Proteome of wild-type mouse pancreas after sham saline injections (rows 1–240 of 961)

Pancreas was taken from 12-week-old wild-type mice given seven hourly intraperitoneal saline injections. These animals are the sham controls for a cerulein model of acute pancreatitis, in which repeated doses of this cholecystokinin analogue overstimulate acinar cells. The tissue was homogenized with N-ethylmaleimide, which blocks free cysteine thiols, and no reducing agent was used. The wider study concerns TRP14, a small thioredoxin-related enzyme that reduces cystine and removes cysteine adducts from proteins.

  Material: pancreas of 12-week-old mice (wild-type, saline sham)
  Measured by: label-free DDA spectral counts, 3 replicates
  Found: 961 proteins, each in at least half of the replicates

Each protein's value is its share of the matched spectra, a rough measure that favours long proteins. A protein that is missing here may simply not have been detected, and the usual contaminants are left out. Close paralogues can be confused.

gene name,protein id,protein name,amount (ppm)
Amy2a5,P00688,Pancreatic alpha-amylase 2a5,67000
Hspa5,P20029,Endoplasmic reticulum chaperone BiP,20000
P4hb,P09103,Protein disulfide-isomerase,19000
Cela2a,P05208,Chymotrypsin-like elastase family member 2A,17000
Cel,Q64285,Bile salt-activated lipase,13000
Cpa1,Q7TPZ8,Carboxypeptidase A1,13000
Cpb1,B2RS76,carboxypeptidase B1 (Tissue),12000
Pdia2,D3Z6P0,Protein disulfide-isomerase A2,11000
Snd1,Q78PY7,Staphylococcal nuclease domain-containing protein 1,11000
Hbb-bs,A8DUK4,Beta-globin,10000
Eef1a1,P10126,Elongation factor 1-alpha 1,9900
Eef2,P58252,Elongation factor 2,9800
Pnliprp1,Q5BKQ4,Inactive pancreatic lipase-related protein 1,8900
Gstp1,P19157,Glutathione S-transferase P 1,8300
Hsp90b1,P08113,Endoplasmin,8200
Actg1,P63260,"Actin, cytoplasmic 2",7800
Alb,P07724,Albumin,7800
Atp5f1b,P56480,"ATP synthase F(1) complex catalytic subunit beta, mitochondrial",7600
Pnlip,Q6P8U6,Pancreatic triacylglycerol lipase,6700
Hyou1,Q9JKR6,Hypoxia up-regulated protein 1,6600
Ahcy,P50247,Adenosylhomocysteinase,6300
Rpn1,Q91YQ5,Dolichyl-diphosphooligosaccharide--protein glycosyltransferase subunit 1,5600
Rps3,P62908,Small ribosomal subunit protein uS3,5400
Rpl5,P47962,Large ribosomal subunit protein uL18,5300
Krt8,P11679,"Keratin, type II cytoskeletal 8",5000
Ctrb1,Q9CR35,Chymotrypsinogen B,5000
Vcp,Q01853,Transitional endoplasmic reticulum ATPase,4800
Cela1,Q91X79,Chymotrypsin-like elastase family member 1,4700
Pdia4,P08003,Protein disulfide-isomerase A4,4700
Krt18,P05784,"Keratin, type I cytoskeletal 18",4600
Rrbp1,Q99PL5,Ribosome-binding protein 1,4500
Rpl6,P47911,Large ribosomal subunit protein eL6,4300
Pdia3,P27773,Protein disulfide-isomerase A3,4100
Idh2,P54071,"Isocitrate dehydrogenase [NADP], mitochondrial",4100
Eif4a1,P60843,Eukaryotic initiation factor 4A-I,4000
Rpsa,P14206,Small ribosomal subunit protein uS2,4000
Gstm1,P10649,Glutathione S-transferase Mu 1,4000
Rpl4,Q9D8E6,Large ribosomal subunit protein uL4,3900
Prss2,P07146,Anionic trypsin-2,3800
Cela3b,Q9CQ52,Chymotrypsin-like elastase family member 3B,3600
Atp5f1a,Q03265,"ATP synthase F(1) complex subunit alpha, mitochondrial",3600
Rps3a,P97351,Small ribosomal subunit protein eS1,3500
Gstm2,P15626,Glutathione S-transferase Mu 2,3500
Pkm,P52480,Pyruvate kinase PKM,3400
Tf,Q921I1,Serotransferrin,3400
Ywhae,P62259,14-3-3 protein epsilon,3400
Hspa9,P38647,"Stress-70 protein, mitochondrial",3300
Hba-a1,Q91VB8,Alpha globin 1,3300
Reg1,P43137,Lithostathine-1,3300
Rack1,P68040,Small ribosomal subunit protein RACK1,3300
Serpinb1a,Q9D154,Leukocyte elastase inhibitor A,3300
Glud1,P26443,"Glutamate dehydrogenase 1, mitochondrial",3200
2210010C04Rik,Q9CPN9,RIKEN cDNA 2210010C04 gene,3100
Gcat,O88986,"2-amino-3-ketobutyrate coenzyme A ligase, mitochondrial",3000
Pa2g4,P50580,Proliferation-associated protein 2G4,3000
Ppib,P24369,Peptidyl-prolyl cis-trans isomerase B,3000
Uba1,Q02053,Ubiquitin-like modifier-activating enzyme 1,3000
Canx,P35564,Calnexin,3000
Aldh6a1,Q9EQ20,"Methylmalonate-semialdehyde/malonate-semialdehyde dehydrogenase [acylating], mitochondrial",3000
Atp2a2,O55143,Sarcoplasmic/endoplasmic reticulum calcium ATPase 2,3000
Anxa6,F8WIT2,Annexin,3000
Rpl12,P35979,Large ribosomal subunit protein uL11,2900
Hsp90ab1,P11499,Heat shock protein HSP 90-beta,2900
Phgdh,Q61753,D-3-phosphoglycerate dehydrogenase,2900
Mdh2,P08249,"Malate dehydrogenase, mitochondrial",2900
Rpl3,P27659,Large ribosomal subunit protein uL3,2900
Rpl7,P14148,Large ribosomal subunit protein uL30,2800
Rps2,P25444,Small ribosomal subunit protein uS5,2800
Rps4x,P62702,Small ribosomal subunit protein eS4,2800
Hsd17b13,Q8VCR2,17-beta-hydroxysteroid dehydrogenase 13,2800
Rpl7a,P12970,Large ribosomal subunit protein eL8,2800
Slc25a5,P51881,ADP/ATP translocase 2,2800
Aco2,Q99KI0,"Aconitate hydratase, mitochondrial",2700
Serpini2,Q9JK88,Serpin I2,2500
Serpina3k,A0A0R4J0I1,Serine protease inhibitor A3K,2500
Arcn1,Q5XJY5,Coatomer subunit delta,2500
Aldh7a1,Q9DBF1,Alpha-aminoadipic semialdehyde dehydrogenase,2500
Eef1g,Q9D8N0,Elongation factor 1-gamma,2500
Cpa2,Q504N0,Carboxypeptidase A2,2500
Rplp0,P14869,Large ribosomal subunit protein uL10,2400
Mdh1,P14152,"Malate dehydrogenase, cytoplasmic",2400
Rab1a,P62821,Ras-related protein Rab-1A,2400
Tpi1,P17751,Triosephosphate isomerase,2400
Calr,P14211,Calreticulin,2400
Bcat2,O35855,"Branched-chain-amino-acid aminotransferase, mitochondrial",2300
Uqcrc2,Q9DB77,"Cytochrome b-c1 complex subunit 2, mitochondrial",2300
Gm20390,E9PZF0,Nucleoside diphosphate kinase,2300
Sec23b,Q9D662,Protein transport protein Sec23B,2200
Asns,Q61024,Asparagine synthetase [glutamine-hydrolyzing],2200
Rps18,P62270,Small ribosomal subunit protein uS13,2100
Dbt,P53395,"Lipoamide acyltransferase component of branched-chain alpha-keto acid dehydrogenase complex, mitochondrial",2100
Zg16,Q8K0C5,Zymogen granule membrane protein 16,2100
Aldoa,P05064,Fructose-bisphosphate aldolase A,2100
Ctrl,Q9ER05,Chymopasin,2100
Aldh1l2,Q8K009,Mitochondrial 10-formyltetrahydrofolate dehydrogenase,2000
Acat1,Q8QZT1,"Acetyl-CoA acetyltransferase, mitochondrial",2000
Pgk1,P09411,Phosphoglycerate kinase 1,2000
Yars,A2A7S7,Tyrosine--tRNA ligase,2000
Hsp90aa1,P07901,Heat shock protein HSP 90-alpha,2000
Eno1,P17182,Alpha-enolase,2000
Gpi,P06745,Glucose-6-phosphate isomerase,2000
Eprs1,Q8CGC7,Bifunctional glutamate/proline--tRNA ligase,1900
Rps6,P62754,Small ribosomal subunit protein eS6,1900
Atp1a1,Q8VDN2,Sodium/potassium-transporting ATPase subunit alpha-1,1900
Serpina1e,Q00898,Alpha-1-antitrypsin 1-5,1900
Aldh2,P47738,"Aldehyde dehydrogenase, mitochondrial",1900
Etfa,Q99LC5,"Electron transfer flavoprotein subunit alpha, mitochondrial",1900
Ppia,P17742,Peptidyl-prolyl cis-trans isomerase A,1800
Anxa4,P97429,Annexin A4,1800
Cltc,Q68FD5,Clathrin heavy chain 1,1800
Adk,P55264,Adenosine kinase,1800
Ywhaz,P63101,14-3-3 protein zeta/delta,1800
Sec31a,Q3UPL0,Protein transport protein Sec31A,1800
Sec61a1,P61620,Protein transport protein Sec61 subunit alpha isoform 1,1800
Tram1,Q91V04,Translocating chain-associated membrane protein 1,1800
Rps14,P62264,Small ribosomal subunit protein uS11,1700
Rpl13,P47963,Large ribosomal subunit protein eL13,1700
Lap3,Q9CPY7,Cytosol aminopeptidase,1700
Tkt,P40142,Transketolase,1700
Hbb-b1,P02088,Hemoglobin subunit beta-1,1700
Copa,Q8CIE6,Coatomer subunit alpha,1700
Eif5a,P63242,Eukaryotic translation initiation factor 5A-1,1700
Sars1,P26638,"Serine--tRNA ligase, cytoplasmic",1700
Copb2,O55029,Coatomer subunit beta',1700
Rpl18,P35980,Large ribosomal subunit protein eL18,1700
Ddx3x,Q62167,ATP-dependent RNA helicase DDX3X,1600
Rpl10a,P53026,Large ribosomal subunit protein uL1,1600
Uqcrc1,Q9CZ13,"Cytochrome b-c1 complex subunit 1, mitochondrial",1600
Slc3a2,P10852,Amino acid transporter heavy chain SLC3A2,1600
Stt3a,P46978,Dolichyl-diphosphooligosaccharide--protein glycosyltransferase subunit STT3A,1600
Ero1b,Q8R2E9,ERO1-like protein beta,1600
Cyb5r3,Q9DCN2,NADH-cytochrome b5 reductase 3,1600
Wars1,P32921,"Tryptophan--tRNA ligase, cytoplasmic",1600
Hsd17b10,A2AFQ2,3-hydroxyacyl-CoA dehydrogenase type-2,1600
Aldh18a1,Q9Z110,Delta-1-pyrroline-5-carboxylate synthase,1600
Gdi2,Q61598,Rab GDP dissociation inhibitor beta,1600
Dnajb11,Q99KV1,DnaJ homolog subfamily B member 11,1600
Rpl17,Q9CPR4,Large ribosomal subunit protein uL22,1600
Eif4g1,E9PVC5,Eukaryotic translation initiation factor 4 gamma 1,1500
Pnliprp2,P17892,Pancreatic lipase-related protein 2,1500
Pcca,Q91ZA3,"Propionyl-CoA carboxylase alpha chain, mitochondrial",1500
Erp27,Q9D8U3,Endoplasmic reticulum resident protein 27,1500
Pccb,Q99MN9,"Propionyl-CoA carboxylase beta chain, mitochondrial",1500
Copg1,Q9QZE5,Coatomer subunit gamma-1,1500
Ufl1,Q8CCJ3,E3 UFM1-protein ligase 1,1500
Hnrnpa2b1,O88569,Heterogeneous nuclear ribonucleoproteins A2/B1,1500
Pdhb,Q9D051,"Pyruvate dehydrogenase E1 component subunit beta, mitochondrial",1500
Pfn1,P62962,Profilin-1,1500
Sord,Q64442,Sorbitol dehydrogenase,1500
Idh1,O88844,Isocitrate dehydrogenase [NADP] cytoplasmic,1500
Anxa2,P07356,Annexin A2,1400
Tars1,Q9D0R2,"Threonine--tRNA ligase 1, cytoplasmic",1400
Vat1,Q62465,Synaptic vesicle membrane protein VAT-1 homolog,1400
Pgm2,Q7TSV4,Phosphopentomutase,1400
Dld,O08749,"Dihydrolipoyl dehydrogenase, mitochondrial",1400
Aldh1a1,P24549,Aldehyde dehydrogenase 1A1,1400
Rpl23,P62830,Large ribosomal subunit protein uL14,1400
Nars1,Q8BP47,"Asparagine--tRNA ligase, cytoplasmic",1400
Hspd1,P63038,"60 kDa heat shock protein, mitochondrial",1400
Clu,Q06890,Clusterin,1400
Cmpk1,Q9DBP5,UMP-CMP kinase,1400
Eif2s1,Q6ZWX6,Eukaryotic translation initiation factor 2 subunit 1,1400
Immt,Q8CAQ8,MICOS complex subunit Mic60,1400
Asl,Q91YI0,Argininosuccinate lyase,1400
Qdpr,Q8BVI4,Dihydropteridine reductase,1400
Rpl18a,P62717,Large ribosomal subunit protein eL20,1400
Rpl19,P84099,Large ribosomal subunit protein eL19,1400
Actn4,P57780,Alpha-actinin-4,1400
Rpl31,P62900,Large ribosomal subunit protein eL31,1400
Hnrnpk,P61979,Heterogeneous nuclear ribonucleoprotein K,1400
Copb1,Q9JIF7,Coatomer subunit beta,1300
Prss3,Q792Z0,"Protease, serine 3",1300
Got2,P05202,"Aspartate aminotransferase, mitochondrial",1300
Srprb,P47758,Signal recognition particle receptor subunit beta,1300
Rps8,P62242,Small ribosomal subunit protein eS8,1300
Rps15a,P62245,Small ribosomal subunit protein uS8,1300
Rpl15,Q9CZM2,Large ribosomal subunit protein eL15,1300
Rpl9,P51410,Large ribosomal subunit protein uL6,1300
Psat1,Q99K85,Phosphoserine aminotransferase,1300
Eef1b,O70251,Elongation factor 1-beta,1300
Srpra,Q9DBG7,Signal recognition particle receptor subunit alpha,1300
Amy1,P00687,Alpha-amylase 1,1300
Cbs,Q91WT9,Cystathionine beta-synthase,1300
Aldh9a1,Q9JLJ2,4-trimethylaminobutyraldehyde dehydrogenase,1300
Gnmt,Q9QXF8,Glycine N-methyltransferase,1300
Ncl,P09405,Nucleolin,1300
Gatm,Q9D964,"Glycine amidinotransferase, mitochondrial",1300
Gspt1,Q8R050,Eukaryotic peptide chain release factor GTP-binding subunit ERF3A,1300
Rps12,A0A1W2P7A1,40S ribosomal protein S12,1300
Rnh1,Q91VI7,Ribonuclease inhibitor,1200
Atp5f1d,Q9D3D9,"ATP synthase F(1) complex subunit delta, mitochondrial",1200
Cars1,Q9ER72,"Cysteine--tRNA ligase, cytoplasmic",1200
Prdx4,O08807,Peroxiredoxin-4,1200
Dnpep,Q9Z2W0,Aspartyl aminopeptidase,1200
Suclg2,Q9Z2I8,"Succinate--CoA ligase [GDP-forming] subunit beta, mitochondrial",1200
Rpl8,P62918,Large ribosomal subunit protein uL2,1200
Eif3b,Q8JZQ9,Eukaryotic translation initiation factor 3 subunit B,1200
Rpl14,Q9CR57,Large ribosomal subunit protein eL14,1200
Rpl28,P41105,Large ribosomal subunit protein eL28,1200
Park7,Q99LX0,Parkinson disease protein 7 homolog,1200
Rhoa,Q9QUI0,Transforming protein RhoA,1200
Cct8,P42932,T-complex protein 1 subunit theta,1200
Farsb,Q9WUA2,Phenylalanine--tRNA ligase beta subunit,1200
Hnrnpa3,Q8BG05,Heterogeneous nuclear ribonucleoprotein A3,1100
Hadha,Q8BMS1,"Trifunctional enzyme subunit alpha, mitochondrial",1100
Mogs,Q80UM7,Mannosyl-oligosaccharide glucosidase,1100
Padi2,Q08642,Protein-arginine deiminase type-2,1100
Lars1,Q8BMJ2,"Leucine--tRNA ligase, cytoplasmic",1100
Cth,Q8VCN5,Cystathionine gamma-lyase,1100
Ldha,P06151,L-lactate dehydrogenase A chain,1100
Rps16,P14131,Small ribosomal subunit protein uS9,1100
Klk1,P15947,Kallikrein-1,1100
Ggt1,Q60928,Glutathione hydrolase 1 proenzyme,1100
Tpt1,P63028,Translationally-controlled tumor protein,1100
Aldh1a7,O35945,"Aldehyde dehydrogenase, cytosolic 1",1100
Abce1,P61222,ATP-binding cassette sub-family E member 1,1100
Aldh1l1,Q8R0Y6,Cytosolic 10-formyltetrahydrofolate dehydrogenase,1100
Srp54,P14576,Signal recognition particle subunit SRP54,1100
Suclg1,Q9WUM5,"Succinate--CoA ligase [ADP/GDP-forming] subunit alpha, mitochondrial",1100
Sardh,Q99LB7,"Sarcosine dehydrogenase, mitochondrial",1100
Rpl24,Q8BP67,Large ribosomal subunit protein eL24,1100
Etf1,Q8BWY3,Eukaryotic peptide chain release factor subunit 1,1100
Rpl30,P62889,Large ribosomal subunit protein eL30,1100
Acly,Q91V92,ATP-citrate synthase,1100
Pcbp1,P60335,Poly(rC)-binding protein 1,1000
Rps24,P62849,Small ribosomal subunit protein eS24,1000
Taldo1,Q93092,Transaldolase,1000
Hspa4,Q3U2G2,Heat shock 70 kDa protein 4,1000
Ndufs1,Q91VD9,"NADH-ubiquinone oxidoreductase 75 kDa subunit, mitochondrial",1000
Kars1,Q99MN1,Lysine--tRNA ligase,1000
Echs1,Q8BH95,"Enoyl-CoA hydratase, mitochondrial",1000
Rpl23a,P62751,Large ribosomal subunit protein uL23,1000
Prdx1,P35700,Peroxiredoxin-1,1000
Ivd,Q9JHI5,"Isovaleryl-CoA dehydrogenase, mitochondrial",1000
Dars1,Q922B2,"Aspartate--tRNA ligase, cytoplasmic",1000
Etfb,Q9DCW4,Electron transfer flavoprotein subunit beta,1000
Rpl10,Q6ZWV3,Large ribosomal subunit protein uL16,1000
Ddost,O54734,Dolichyl-diphosphooligosaccharide--protein glycosyltransferase 48 kDa subunit,1000
Prdx2,Q61171,Peroxiredoxin-2,1000
Rps17,P63276,Small ribosomal subunit protein eS17,990

Pancreatic alpha-amylase has the largest share of spectra, followed by the endoplasmic reticulum folding proteins BiP and protein disulfide-isomerase. Acinar digestive enzymes come next, including elastases, carboxypeptidases A1 and B1, bile salt-activated lipase and pancreatic lipases, alongside endoplasmin, other protein disulfide-isomerases and ribosomal proteins, which reflects the acinar cell's heavy secretory load. Values are percentage shares of assigned spectra, not absolute amounts. Haemoglobin, albumin and serotransferrin suggest that some blood remained in the tissue despite exsanguination.